**Rattus norvegicus Ddrgk1 DDRGK domain-containing protein 1 [D3ZAS9]**

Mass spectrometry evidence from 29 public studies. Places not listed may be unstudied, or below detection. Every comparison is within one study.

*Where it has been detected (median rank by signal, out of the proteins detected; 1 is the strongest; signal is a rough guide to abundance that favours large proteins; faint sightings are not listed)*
  submandibular gland — no. 1200 of 4700 (1 study)
  INS-1E cells — no. 2400 of 10000 (1 study)
  liver — no. 1700 of 4300 (4 studies, 1500 to 3300)
  NR8383 cells — no. 2000 of 6000 (1 study)
  oligodendrocyte precursor cells — no. 1700 of 3400 (1 study)
  testis — no. 2200 of 5600 (1 study)
  INS-1 cells — no. 2200 of 5000 (1 study)
  R28 cells — no. 2000 of 4200 (1 study)
  heart left ventricle — no. 2100 of 3300 (1 study)
  bone marrow mesenchymal stromal cells — no. 3200 of 7300 (1 study)
  kidney — no. 3200 of 6500 (2 studies, 3100 to 3400)
  spermatids — no. 2700 of 4200 (1 study)
  heart — no. 3100 of 5300 (4 studies, 920 to 4400)
  hippocampus — no. 3900 of 8000 (3 studies, 2800 to 4100)
  cardiomyocytes — no. 3100 of 4700 (2 studies, 2400 to 3700)
  lung — no. 4000 of 7600 (2 studies, 3300 to 4700)
  cultured neuronal cells — no. 3700 of 6300 (1 study)
  right atrium — no. 3700 of 5700 (1 study)
  neurointermediate lobe of pituitary — no. 4400 of 7400 (2 studies, 4200 to 4600)

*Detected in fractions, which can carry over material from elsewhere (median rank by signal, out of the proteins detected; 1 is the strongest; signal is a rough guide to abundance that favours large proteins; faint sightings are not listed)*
  liver, microsomes — no. 590 of 5400 (1 study)
  INS-1E cells, membranes — no. 1600 of 9300 (1 study)
  INS-1E cells, nucleus — no. 2500 of 9300 (1 study)

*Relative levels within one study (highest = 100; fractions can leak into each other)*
  testis 100, skeletal muscle 52, lung 49, kidney 46
  fractions of INS-1E cells: membranes 100, whole 55, nucleus 47, cytoplasm 3

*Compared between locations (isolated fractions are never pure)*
  cytoplasm vs total lysate [Rattus norvegicus INS-1E cells]: 26× lower (n=3)
  right atrium vs right ventricle [heart tissue of rats]: 2.3× higher (n=3)
  testis vs kidney [Rattus norvegicus]: 2.2× higher (n=4)